## rpn-7 26S proteasome non-ATPase regulatory subunit 6, Caenorhabditis elegans [Q20585]

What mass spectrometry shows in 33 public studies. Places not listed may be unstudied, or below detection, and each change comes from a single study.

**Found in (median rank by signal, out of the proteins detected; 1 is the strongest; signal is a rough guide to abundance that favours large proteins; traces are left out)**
- embryo: rank 240 of 1900 (1 study)
- whole animal: rank 440 of 4300 (5 studies, 130 to 520)
- young adult: rank 510 of 4900 (3 studies, 440 to 810)
- whole body: rank 520 of 5100 (9 studies, middle half 470 to 580)
- gonad: rank 440 of 2500 (1 study)
- larva: rank 520 of 3300 (1 study)
- gravid adult: rank 590 of 3400 (1 study)
- whole organism: rank 640 of 3800 (7 studies, 350 to 1000)
- dauer larva: rank 580 of 3100 (1 study)
- L4 larva: rank 670 of 3800 (2 studies, 610 to 720)
- adult worm: rank 790 of 2100 (1 study)
- germline: rank 490 of 720 (1 study)
- intestine: rank 870 of 2100 (1 study)
- whole worm: rank 810 of 1400 (1 study)

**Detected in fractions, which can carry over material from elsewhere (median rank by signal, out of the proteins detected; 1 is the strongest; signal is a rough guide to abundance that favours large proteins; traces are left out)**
- whole animal, insoluble fraction: rank 380 of 3900 (1 study)
- whole-animal lysate, insoluble fraction: rank 330 of 2700 (1 study)
- L4 larva, mitochondria: rank 920 of 5900 (1 study)
- whole-animal lysate, soluble fraction: rank 780 of 4000 (1 study)

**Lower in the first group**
- soluble fraction of lysate from non-synchronized hsp-17 deletion Caenorhabditis elegans heated at 37 °C; added Sip1 vs no added chaperone: 1.9× (n=4)
- whole adult C. elegans worms; daf-2(e1370) vs wild type, both at day 15 of adulthood: 1.5× (n=4)

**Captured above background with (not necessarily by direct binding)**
- immunoprecipitates from wild-type Caenorhabditis elegans at day 5 of adulthood; anti-Lys48-linked polyubiquitin IP vs anti-FLAG control IP: 6.6× (n=3)
- antiserum co-immunoprecipitations from lysate of mixed-stage Caenorhabditis elegans worms; Sip1 pull-down vs pre-immune serum control, at 20 °C: 2.2× (n=3)
- antiserum co-immunoprecipitations from lysate of mixed-stage Caenorhabditis elegans worms; Hsp16.2 pull-down vs pre-immune serum control, at 20 °C: 2.4× (n=3)

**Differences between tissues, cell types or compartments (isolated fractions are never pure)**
- Caenorhabditis elegans; gonad vs intestine, single-worm tissue: 2.7× higher (n=6)
- Caenorhabditis elegans; gonad vs intestine, tissue pooled from five worms: 1.7× higher (n=4)